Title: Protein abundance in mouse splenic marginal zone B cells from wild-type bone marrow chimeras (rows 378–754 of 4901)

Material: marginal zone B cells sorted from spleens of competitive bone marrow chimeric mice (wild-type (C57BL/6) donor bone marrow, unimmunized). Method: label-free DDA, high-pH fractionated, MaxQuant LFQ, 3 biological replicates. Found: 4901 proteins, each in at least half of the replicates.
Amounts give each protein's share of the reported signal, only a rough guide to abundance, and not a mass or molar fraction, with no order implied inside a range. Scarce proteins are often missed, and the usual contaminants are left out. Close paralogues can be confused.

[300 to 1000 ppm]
gene_name,name
Acaa2,"3-ketoacyl-CoA thiolase, mitochondrial"
Adh5,Alcohol dehydrogenase class-3
Akr1b10,aldose reductase
Anp32e,Acidic leucine-rich nuclear phosphoprotein 32 family member E
Api5,Apoptosis inhibitor 5
Blvrb,Flavin reductase (NADPH)
C1qbp,"Complement component 1 Q subcomponent-binding protein, mitochondrial"
Capza2,F-actin-capping protein subunit alpha-2
Cd180,CD180 antigen
Cd79a,B-cell antigen receptor complex-associated protein alpha chain
Celf2,CUGBP Elav-like family member 2
Cltc,Clathrin heavy chain 1
Cmpk1,UMP-CMP kinase
Cnn2,Calponin-2
Cox6b1,Cytochrome c oxidase subunit 6B1
Csk,Tyrosine-protein kinase CSK
Ctsz,Cathepsin Z
Cybc1,Cytochrome b-245 chaperone 1
Dars1,"Aspartate--tRNA ligase, cytoplasmic"
Ddt,D-dopachrome decarboxylase
Ddx21,Nucleolar RNA helicase 2
Dek,Protein DEK
Dlst,"Dihydrolipoyllysine-residue succinyltransferase component of 2-oxoglutarate dehydrogenase complex, mitochondrial"
Dnajc8,DnaJ homolog subfamily C member 8
Eci1,"Enoyl-CoA delta isomerase 1, mitochondrial"
Eif4a2,Eukaryotic initiation factor 4A-II
Esyt1,Extended synaptotagmin-1
Etfb,Electron transfer flavoprotein subunit beta
Fh,"Fumarate hydratase, mitochondrial"
Fkbp1a,Peptidyl-prolyl cis-trans isomerase FKBP1A
Fn1,Fibronectin
Gar1,H/ACA ribonucleoprotein complex subunit 1
Glod4,Glyoxalase domain-containing protein 4
Gnb1,Guanine nucleotide-binding protein G(I)/G(S)/G(T) subunit beta-1
Gpi,Glucose-6-phosphate isomerase
Grhpr,Glyoxylate reductase/hydroxypyruvate reductase
H2-DMa,"Class II histocompatibility antigen, M alpha chain"
H2-Eb1,"H-2 class II histocompatibility antigen, E-B beta chain"
H2bc18,Histone H2B type 2-B
Hmgn2,Non-histone chromosomal protein HMG-17
Hnrnpr,Heterogeneous nuclear ribonucleoprotein Q
Hspa4,Heat shock 70 kDa protein 4
Hspa9,"Stress-70 protein, mitochondrial"
Ilf2,Interleukin enhancer-binding factor 2
Impa1,Inositol monophosphatase 1
Marcks,Myristoylated alanine-rich C-kinase substrate
Matr3,Matrin-3
Mthfd1,"C-1-tetrahydrofolate synthase, cytoplasmic"
Mzb1,Marginal zone B- and B1-cell-specific protein
Ndufs7,"NADH dehydrogenase [ubiquinone] iron-sulfur protein 7, mitochondrial"
Pdcd4,Programmed cell death protein 4
Pgm2,Phosphopentomutase
Ppp1ca,Serine/threonine-protein phosphatase PP1-alpha catalytic subunit
Prdx6,Peroxiredoxin-6
Prps1,Ribose-phosphate pyrophosphokinase 1
Psma3,Proteasome subunit alpha type-3
Psmb1,Proteasome subunit beta type-1
Psmb8,Proteasome subunit beta type-8
Rbbp7,Histone-binding protein RBBP7
Rcc1,Regulator of chromosome condensation
Rpl10/Rpl10l,Large ribosomal subunit protein uL16
Rpl27a,Large ribosomal subunit protein uL15
Rpl32,Large ribosomal subunit protein eL32
Rps21,Small ribosomal subunit protein eS21
Ruvbl1,RuvB-like 1
Ruvbl2,RuvB-like 2
Snrpa1,U2 small nuclear ribonucleoprotein A'
Snx5,Sorting nexin-5
Sp100,Nuclear autoantigen Sp-100
Sp110,Sp110 nuclear body protein
Ssrp1,FACT complex subunit SSRP1
St13,Hsc70-interacting protein
Stip1,Stress-induced-phosphoprotein 1
Tcof1,Treacle protein
Thrap3,Thyroid hormone receptor-associated protein 3
Tma7,Translation machinery-associated protein 7
Trim28,Transcription intermediary factor 1-beta
Trp53i11,Tumor protein p53-inducible protein 11
Uqcrc1,"Cytochrome b-c1 complex subunit 1, mitochondrial"
Ywhag,14-3-3 protein gamma

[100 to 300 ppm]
gene,protein_name
Abracl,Costars family protein ABRACL
Acot13,Acyl-coenzyme A thioesterase 13
Acot2,"Acyl-coenzyme A thioesterase 2, mitochondrial"
Actl6a,Actin-like protein 6A
Actn4,Alpha-actinin-4
Akr1a1,Aldo-keto reductase family 1 member A1
Akr7a2,Aflatoxin B1 aldehyde reductase member 2
Aldh9a1,4-trimethylaminobutyraldehyde dehydrogenase
Anxa11,Annexin A11
Anxa5,Annexin A5
Anxa7,Annexin A7
Aprt,Adenine phosphoribosyltransferase
Arhgap25,Rho GTPase-activating protein 25
Arhgef1,Rho guanine nucleotide exchange factor 1
Arl6ip5,PRA1 family protein 3
Arpc5l,Actin-related protein 2/3 complex subunit 5-like protein
Atm,Serine-protein kinase ATM
Atox1,Copper transport protein ATOX1
Atp5if1,"ATPase inhibitor, mitochondrial"
Atp5mg,"ATP synthase F(0) complex subunit g, mitochondrial"
Atp5mk,"ATP synthase F(0) complex subunit k, mitochondrial"
B2m,Beta-2-microglobulin
Bank1,B-cell scaffold protein with ankyrin repeats
Bid,BH3-interacting domain death agonist
Bub3,Mitotic checkpoint protein BUB3
Bzw1,eIF5-mimic protein 2
Cacybp,Calcyclin-binding protein
Calm3/Calm2/Calm1,Calmodulin-3
Camk2d,Calcium/calmodulin-dependent protein kinase type II subunit delta
Cand1,Cullin-associated NEDD8-dissociated protein 1
Capns1,Calpain small subunit 1
Ccar2,Cell cycle and apoptosis regulator protein 2
Cd38,ADP-ribosyl cyclase/cyclic ADP-ribose hydrolase 1
Cd79b,B-cell antigen receptor complex-associated protein beta chain
Cdk13,Cyclin-dependent kinase 13
Chchd3,MICOS complex subunit Mic19
Cisd2,CDGSH iron-sulfur domain-containing protein 2
Cnp,"2',3'-cyclic-nucleotide 3'-phosphodiesterase"
Commd2,COMM domain-containing protein 2
Copb1,Coatomer subunit beta
Coro7,Coronin-7
Cox5a,"Cytochrome c oxidase subunit 5A, mitochondrial"
Cpsf6,Cleavage and polyadenylation specificity factor subunit 6
Cr2,Complement receptor type 2
Creb1,Cyclic AMP-responsive element-binding protein 1
Crlf3,Cytokine receptor-like factor 3
Crnkl1,Crooked neck-like protein 1
Cstb,Cystatin-B
Ctsc,Dipeptidyl peptidase 1
Ctss,Cathepsin S
Cyb5b,Cytochrome b5 type B
Cybb,NADPH oxidase 2
Cyc1,"Cytochrome c1, heme protein, mitochondrial"
Dbnl,Drebrin-like protein
Ddb1,DNA damage-binding protein 1
Ddost,Dolichyl-diphosphooligosaccharide--protein glycosyltransferase 48 kDa subunit
Ddx1,ATP-dependent RNA helicase DDX1
Ddx17,Probable ATP-dependent RNA helicase DDX17
Ddx39a,ATP-dependent RNA helicase DDX39A
Ddx3x/D1Pas1,ATP-dependent RNA helicase DDX3X
Ddx6,Probable ATP-dependent RNA helicase DDX6
Decr1,"2,4-dienoyl-CoA reductase [(3E)-enoyl-CoA-producing], mitochondrial"
Dffa,DNA fragmentation factor subunit alpha
Dld,"Dihydrolipoyl dehydrogenase, mitochondrial"
Dnajc9,DnaJ homolog subfamily C member 9
Dock2,Dedicator of cytokinesis protein 2
Ebp,"3-beta-hydroxysteroid-Delta(8),Delta(7)-isomerase"
Eef1b,Elongation factor 1-beta
Eftud2,116 kDa U5 small nuclear ribonucleoprotein component
Ehd1,EH domain-containing protein 1
Eif1,Eukaryotic translation initiation factor 1
Eif2s1,Eukaryotic translation initiation factor 2 subunit 1
Eif2s3x,"Eukaryotic translation initiation factor 2 subunit 3, X-linked"
Eif3b,Eukaryotic translation initiation factor 3 subunit B
Eif3c,Eukaryotic translation initiation factor 3 subunit C
Eif4b,Eukaryotic translation initiation factor 4B
Eif4h,Eukaryotic translation initiation factor 4H
Eif5,Eukaryotic translation initiation factor 5
Elmo1,Engulfment and cell motility protein 1
Ephx1,Epoxide hydrolase 1
Evl,Ena/VASP-like protein
Fen1,Flap endonuclease 1
Fkbp3,Peptidyl-prolyl cis-trans isomerase FKBP3
Ftl1,Ferritin light chain 1
Ganab,Neutral alpha-glucosidase AB
Gls,"Glutaminase kidney isoform, mitochondrial"
Glyr1,Cytokine-like nuclear factor N-PAC
Got1,"Aspartate aminotransferase, cytoplasmic"
H2-DMb1,"Class II histocompatibility antigen, M beta 1 chain"
H2-K1,"H-2 class I histocompatibility antigen, K-B alpha chain"
Hadhb,"Trifunctional enzyme subunit beta, mitochondrial"
Hars1,"Histidine--tRNA ligase, cytoplasmic"
Hcfc1,Host cell factor 1
Hdac1,Histone deacetylase 1
Hnrnpdl,Heterogeneous nuclear ribonucleoprotein D-like
Hnrnpul1,Heterogeneous nuclear ribonucleoprotein U-like protein 1
Hprt1,Hypoxanthine-guanine phosphoribosyltransferase
Hsd17b10,3-hydroxyacyl-CoA dehydrogenase type-2
Hsd17b4,Peroxisomal multifunctional enzyme type 2
Huwe1,E3 ubiquitin-protein ligase HUWE1
Hyou1,Hypoxia up-regulated protein 1
Idh3a,"Isocitrate dehydrogenase [NAD] subunit alpha, mitochondrial"
Idh3b,Isocitrate dehydrogenase
Ikzf1,DNA-binding protein Ikaros
Ikzf3,Zinc finger protein Aiolos
Il16,Pro-interleukin-16
Ilf3,Interleukin enhancer-binding factor 3
Immt,MICOS complex subunit Mic60
Isg15,Ubiquitin-like protein ISG15
Ivd,"Isovaleryl-CoA dehydrogenase, mitochondrial"
Kpnb1,Importin subunit beta-1
Lactb,"Serine beta-lactamase-like protein LACTB, mitochondrial"
Lmnb2,Lamin-B2
Lrrc59,Leucine-rich repeat-containing protein 59
Lrrc7,Leucine-rich repeat-containing protein 7
Lsm2,U6 snRNA-associated Sm-like protein LSm2
Lsm6,U6 snRNA-associated Sm-like protein LSm6
Lsm8,U6 snRNA-associated Sm-like protein LSm8
Luc7l2,Putative RNA-binding protein Luc7-like 2
Lypla1,Acyl-protein thioesterase 1
Lypla2,Acyl-protein thioesterase 2
M6pr,Cation-dependent mannose-6-phosphate receptor
Map2k1,Dual specificity mitogen-activated protein kinase kinase 1
Mapk1,Mitogen-activated protein kinase 1
Mapre1,Microtubule-associated protein RP/EB family member 1
Mat2a,S-adenosylmethionine synthase isoform type-2
Mbnl1,Muscleblind-like protein 1
Mecp2,Methyl-CpG-binding protein 2
Mndal,Myeloid cell nuclear differentiation antigen-like protein
Mob1a,MOB kinase activator 1A
Mocs3,Adenylyltransferase and sulfurtransferase MOCS3
Mri1,Methylthioribose-1-phosphate isomerase
Mta2,Metastasis-associated protein MTA2
Mtch2,Mitochondrial carrier homolog 2
Mthfd1l,"Monofunctional C1-tetrahydrofolate synthase, mitochondrial"
Mybbp1a,Myb-binding protein 1A
Myo5a,Unconventional myosin-Va
Naca,Nascent polypeptide-associated complex subunit alpha
Nans,N-acetylneuraminate-9-phosphate synthase
Nap1l1,Nucleosome assembly protein 1-like 1
Nap1l4,Nucleosome assembly protein 1-like 4
Ncf1,Neutrophil cytosol factor 1
Ndufa8,NADH dehydrogenase [ubiquinone] 1 alpha subcomplex subunit 8
Ndufb11,"NADH dehydrogenase [ubiquinone] 1 beta subcomplex subunit 11, mitochondrial"
Ndufs3,"NADH dehydrogenase [ubiquinone] iron-sulfur protein 3, mitochondrial"
Nelfcd,Negative elongation factor D
Nhp2,H/ACA ribonucleoprotein complex subunit 2
Nsf,Vesicle-fusing ATPase
Nsfl1c,NSFL1 cofactor p47
Nt5c,"5'(3')-deoxyribonucleotidase, cytosolic type"
Nudt21,Cleavage and polyadenylation specificity factor subunit 5
Numa1,Nuclear mitotic apparatus protein 1
Nup188,Nucleoporin NUP188
Nup210,Nuclear pore membrane glycoprotein 210
Ostf1,Osteoclast-stimulating factor 1
Otub1,Ubiquitin thioesterase OTUB1
P06330,Ig heavy chain V region AC38 205.12
P4hb,Protein disulfide-isomerase
Pabpc1,Polyadenylate-binding protein 1
Pabpn1,Polyadenylate-binding protein 2
Parp14,Protein mono-ADP-ribosyltransferase PARP14
Pdcd6ip,Programmed cell death 6-interacting protein
Pdha1,"Pyruvate dehydrogenase E1 component subunit alpha, somatic form, mitochondrial"
Pdhb,"Pyruvate dehydrogenase E1 component subunit beta, mitochondrial"
Pdia6,Protein disulfide-isomerase A6
Pfas,Phosphoribosylformylglycinamidine synthase
Pgls,6-phosphogluconolactonase
Pip4k2a,Phosphatidylinositol 5-phosphate 4-kinase type-2 alpha
Pitpna,Phosphatidylinositol transfer protein alpha isoform
Plcg2,"1-phosphatidylinositol 4,5-bisphosphate phosphodiesterase gamma-2"
Plek,Pleckstrin
Pnn,Pinin
Pnp,Purine nucleoside phosphorylase
Ppp2r1a,Serine/threonine-protein phosphatase 2A 65 kDa regulatory subunit A alpha isoform
Prdx4,Peroxiredoxin-4
Prkar1a,cAMP-dependent protein kinase type I-alpha regulatory subunit
Prkcb,Protein kinase C beta type
Prkcsh,Glucosidase 2 subunit beta
Prmt1,Protein arginine N-methyltransferase 1
Prpf8,Pre-mRNA-processing-splicing factor 8
Psip1,PC4 and SFRS1-interacting protein
Psma2,Proteasome subunit alpha type-2
Psmb2,Proteasome subunit beta type-2
Psmb3,Proteasome subunit beta type-3
Psmc2,26S proteasome regulatory subunit 7
Psmc4,26S proteasome regulatory subunit 6B
Psmc6,26S proteasome regulatory subunit 10B
Psmd11,26S proteasome non-ATPase regulatory subunit 11
Psmd14,26S proteasome non-ATPase regulatory subunit 14
Psmd2,26S proteasome non-ATPase regulatory subunit 2
Psmd6,26S proteasome non-ATPase regulatory subunit 6
Psmd7,26S proteasome non-ATPase regulatory subunit 7
Psme4,Proteasome activator complex subunit 4
Ptpa,Serine/threonine-protein phosphatase 2A activator
Ptpn1,Tyrosine-protein phosphatase non-receptor type 1
Puf60,Poly(U)-binding-splicing factor PUF60
Rab10,Ras-related protein Rab-10
Rab1b,Ras-related protein Rab-1B
Rab21,Ras-related protein Rab-21
Rad23b,UV excision repair protein RAD23 homolog B
Raly,RNA-binding protein Raly
Ranbp1,Ran-specific GTPase-activating protein
Rap2c,Ras-related protein Rap-2c
Rars1,"Arginine--tRNA ligase, cytoplasmic"
Raver1,Ribonucleoprotein PTB-binding 1
Rbbp4,Histone-binding protein RBBP4
Rbm14,RNA-binding protein 14
Rbm39,RNA-binding protein 39
Rbm8a,RNA-binding protein 8A
Rnh1,Ribonuclease inhibitor
Rpa2,Replication protein A 32 kDa subunit
Rpl29,Large ribosomal subunit protein eL29
Rpl36,Large ribosomal subunit protein eL36
Rpl36a,Large ribosomal subunit protein eL42
Rpl37a,Large ribosomal subunit protein eL43
Rpl38,Large ribosomal subunit protein eL38
Rpn2,Dolichyl-diphosphooligosaccharide--protein glycosyltransferase subunit 2
Rps8,Small ribosomal subunit protein eS8
Rtcb,RNA-splicing ligase RtcB homolog
Sae1,SUMO-activating enzyme subunit 1
Safb,Scaffold attachment factor B1
Sap18,Histone deacetylase complex subunit SAP18
Sar1a,Small COPII coat GTPase SAR1A
Scp2,Sterol carrier protein 2
Sdha,"Succinate dehydrogenase [ubiquinone] flavoprotein subunit, mitochondrial"
Sec11a,Signal peptidase complex catalytic subunit SEC11A
Sec61b,Protein transport protein Sec61 subunit beta
Sephs1,"Selenide, water dikinase 1"
Septin1,Septin-1
Septin6,Septin-6
Septin7,Septin-7
Septin9,Septin-9
Sf1,Splicing factor 1
Sf3a1,Splicing factor 3A subunit 1
Sf3b1,Splicing factor 3B subunit 1
Sf3b2,Splicing factor 3B subunit 2
Sf3b3,Splicing factor 3B subunit 3
Sf3b4,Splicing factor 3B subunit 4
Sf3b6,Splicing factor 3B subunit 6
Sfxn1,Sideroflexin-1
Sh3bgrl,Adapter Sh3bgrl
Sh3kbp1,SH3 domain-containing kinase-binding protein 1
Shmt2,"Serine hydroxymethyltransferase, mitochondrial"
Skp1,S-phase kinase-associated protein 1
Slc25a11,Mitochondrial 2-oxoglutarate/malate carrier protein
Slc25a12,"Electrogenic aspartate/glutamate antiporter SLC25A12, mitochondrial"
Slc25a13,"Electrogenic aspartate/glutamate antiporter SLC25A13, mitochondrial"
Smarca5,SWI/SNF-related matrix-associated actin-dependent regulator of chromatin subfamily A member 5
Snrnp200,U5 small nuclear ribonucleoprotein 200 kDa helicase
Snrnp70,U1 small nuclear ribonucleoprotein 70 kDa
Snrpf,Small nuclear ribonucleoprotein F
Snrpg,Small nuclear ribonucleoprotein G
Spcs2,Signal peptidase complex subunit 2
Srrt,Serrate RNA effector molecule homolog
Srsf10,Serine/arginine-rich splicing factor 10
Srsf5,Serine/arginine-rich splicing factor 5
Srsf6,Serine/arginine-rich splicing factor 6
Ssbp1,"Single-stranded DNA-binding protein, mitochondrial"
Stat1,Signal transducer and activator of transcription 1
Stk10,Serine/threonine-protein kinase 10
Stk4,Serine/threonine-protein kinase 4
Sucla2,"Succinate--CoA ligase [ADP-forming] subunit beta, mitochondrial"
Suclg1,"Succinate--CoA ligase [ADP/GDP-forming] subunit alpha, mitochondrial"
Suclg2,"Succinate--CoA ligase [GDP-forming] subunit beta, mitochondrial"
Sun2,SUN domain-containing protein 2
Supt16h,FACT complex subunit SPT16
Supt5h,Transcription elongation factor SPT5
Syncrip,Heterogeneous nuclear ribonucleoprotein Q
Tagln2,Transgelin-2
Tap2,Antigen peptide transporter 2
Tcea1,Transcription elongation factor A protein 1
Tfam,"Transcription factor A, mitochondrial"
Thop1,Thimet oligopeptidase
Thumpd1,THUMP domain-containing protein 1
Tmed10,Transmembrane emp24 domain-containing protein 10
Tmem109,Voltage-gated monoatomic cation channel TMEM109
Tmsb4x,Thymosin beta-4
Tomm34,Mitochondrial import receptor subunit TOM34
Top1,DNA topoisomerase 1
Top2b,DNA topoisomerase 2-beta
Tor1aip1,Torsin-1A-interacting protein 1
Tsn,Translin
Txnl1,Thioredoxin-like protein 1
Uba2,SUMO-activating enzyme subunit 2
Ube2d2,Ubiquitin-conjugating enzyme E2 D2
Ublcp1,Ubiquitin-like domain-containing CTD phosphatase 1
Uqcrb,Cytochrome b-c1 complex subunit 7
Uqcrfs1,"Cytochrome b-c1 complex subunit Rieske, mitochondrial"
Uqcrq,Cytochrome b-c1 complex subunit 8
Vapa,Vesicle-associated membrane protein-associated protein A
Vps52,Vacuolar protein sorting-associated protein 52 homolog
Wac,WW domain-containing adapter protein with coiled-coil
Was,Actin nucleation-promoting factor WAS
Xpo1,Exportin-1
Xrcc5,X-ray repair cross-complementing protein 5
Ybx1,Y-box-binding protein 1
Zc3h7b,Zinc finger CCCH type containing 7B